Mus musculus High affinity cAMP-specific and IBMX-insensitive 3',5'-cyclic phosphodiesterase 8A (Pde8a) [O88502]

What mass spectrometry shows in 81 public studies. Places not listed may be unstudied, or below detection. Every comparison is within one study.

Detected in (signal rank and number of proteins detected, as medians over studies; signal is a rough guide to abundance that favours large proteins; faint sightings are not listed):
- sperm	no. 1200 of 4200 (3 studies, 780 to 1400)
- tenocytes	no. 2200 of 6200 (1 study)
- oocytes	no. 1700 of 3700 (1 study)
- cerebral microvessels	no. 1500 of 2300 (1 study)
- spinal cord macrophages	no. 2900 of 8400 (1 study)
- round spermatids	no. 2700 of 6100 (2 studies, 2200 to 3300)
- thalamus	no. 3700 of 8800 (1 study)
- glomeruli	no. 4000 of 9700 (1 study)
- testis	no. 3500 of 7200 (4 studies, 2700 to 5300)
- forebrain	no. 3700 of 7600 (1 study)
- MutuDC cells	no. 3500 of 6400 (1 study)
- pancreatic islets	no. 4000 of 8400 (3 studies, 3100 to 4300)
- spermatocytes	no. 3700 of 7000 (1 study)
- hippocampus	no. 3800 of 7300 (1 study)
- striatum	no. 3800 of 7700 (2 studies, 3400 to 4300)
- kidney glomerulus	no. 4300 of 8800 (1 study)
- brain	no. 3900 of 6800 (8 studies, middle half 3300 to 4600)
- brown adipose tissue	no. 3600 of 5400 (4 studies, 1400 to 4700)
- adipose tissue	no. 4000 of 6500 (1 study)
- embryonic fibroblasts	no. 4600 of 8500 (4 studies, 3500 to 6100)
- bone marrow-derived macrophages	no. 4200 of 7000 (2 studies, 3900 to 4500)
- glomerulus	no. 4000 of 6100 (3 studies, 2500 to 4300)
- kidney	no. 4100 of 6600 (7 studies, 2300 to 5200)
- subcutaneous adipose tissue	no. 4800 of 8700 (1 study)
- gonadal white adipocytes	no. 4500 of 7600 (1 study)
- lung	no. 4900 of 8500 (4 studies, 3900 to 5500)
- visceral adipose tissue	no. 5100 of 8700 (1 study)
- liver	no. 4700 of 7200 (11 studies, middle half 3700 to 5100)
- retina	no. 4800 of 7300 (1 study)
- kidney tubules	no. 4600 of 6600 (1 study)
- fibroblasts	no. 5400 of 7900 (1 study)
- cerebral cortex	no. 5800 of 8600 (1 study)

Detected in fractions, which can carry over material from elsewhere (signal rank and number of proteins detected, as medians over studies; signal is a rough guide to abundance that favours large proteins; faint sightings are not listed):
- brain, myelin	no. 280 of 1000 (1 study)

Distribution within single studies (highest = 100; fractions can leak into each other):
- dorsal spinal cord 100, sciatic nerve 47

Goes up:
- cytoplasmic fraction of bone marrow cells from INR leukemic mice co-cultured with bone marrow endothelial cells | Compound 27 Elovl1 inhibitor (5 days) vs vehicle | 2.2× (n=3)
- membrane fraction of bone marrow cells from INR leukemic mice co-cultured with bone marrow endothelial cells | Compound 27 Elovl1 inhibitor (7 days) vs vehicle | 1.7× (n=3)
- brain of C57BL/6J mice | 4 weeks vs 1 week of age | quantified only in 4 weeks (n=9)
- mouse embryonic fibroblasts and early iPSC colonies during reprogramming with Yamanaka factors | CYLD-deficient vs wild-type, day 3 of reprogramming | 1.5× (n=3)
- NP-40 soluble fraction of left ventricles of 14-17 week old mice | Rbm20 knockout vs wild type | 1.4× (n=4)
- inguinal white adipose tissue of adult male C57BL/6J mice | high-fat diet-induced obesity vs chow-fed control | 2.4× (n=5)
- kidney of C57BL/6J mice | 4 weeks vs 1 week of age | 2.1× (n=10)
- cultured primary mouse mast cells | IgE and IL-33 vs untreated | 1.9× (n=4)

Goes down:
- livers of adult female mice after 24 h fasting | hepatocyte Tsc1 knockout with RagA GTP vs wild type | 1.7× (n=4)
- liver of mice | liver-specific Lonp1 knockout vs wild type | 2.1× (n=3)
- mouse macrophages in culture | Neisseria OMVs (50 µg/mL, 24 h) vs PBS | 2.1× (n=3)
- cultured primary mouse mast cells | IL-4 vs untreated | 2× (n=4)
- cultured primary mouse mast cells | IgE and IL-4 vs untreated | 2.7× (n=4)
- oocyte-like cells (mini-oocytes) induced in culture from mouse embryonic stem cells vs fully grown oocytes collected from ovaries of mice | 4F mini-oocytes (day 21) vs in vivo fully grown oocytes | quantified only in In vivo oocytes (n=3)
- oocyte-like cells (mini-oocytes) induced in culture from mouse embryonic stem cells vs fully grown oocytes collected from ovaries of mice | 8F mini-oocytes (day 21) vs in vivo fully grown oocytes | 3.8× (n=3)
- testes of adult mice | Mov10l1 conditional knockout vs littermate control | 1.8× (n=5)

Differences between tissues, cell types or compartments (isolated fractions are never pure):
- Mus musculus | dorsal spinal cord vs dorsal root ganglia | quantified only in Spinal cord (n=6)
- Mus musculus | liver vs brain | 1.6× lower (n=2)
- Mus musculus | outer nuclear layer vs photoreceptor segments, in control mice | quantified only in PS control (n=6)

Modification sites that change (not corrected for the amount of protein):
- S355 phosphorylation (O88502): mouse NMuMG mammary epithelial cells stably expressing the indicated construct | Fgfr2 lacking exon 18 vs full-length Fgfr2 | quantified only in Fgfr2-FL (n=4)
- S375 phosphorylation (O88502): cortex of 4-6 week-old mice | TrkC D240A;D242A knock-in vs wild type | 1.4× lower (n=4)
- S452 phosphorylation (O88502): left ventricle tissue of adult mice | enalapril and metoprolol vs saline, in sham-operated mice | 2.3× lower (n=6)
- S452 phosphorylation (O88502): liver of mice | long-acting glucagon analogue vs vehicle, chow diet | 3× higher (n=4)
- S452 phosphorylation (O88502): mouse NMuMG mammary epithelial cells stably expressing the indicated construct | full-length Fgfr2 overexpression vs GFP | 1.9× higher (n=4)
- S452 phosphorylation (O88502): mouse NMuMG mammary epithelial cells stably expressing the indicated construct | Fgfr2 lacking exon 18 overexpression vs GFP | 2.1× lower (n=4)
- S452 phosphorylation (O88502): mouse NMuMG mammary epithelial cells stably expressing the indicated construct | Fgfr2 lacking exon 18 vs full-length Fgfr2 | 4× lower (n=4)
- Y315 phosphotyrosine (O88502): mouse NMuMG mammary epithelial cells stably expressing the indicated construct | Fgfr2 lacking exon 18 vs full-length Fgfr2 | 4.1× lower (n=3)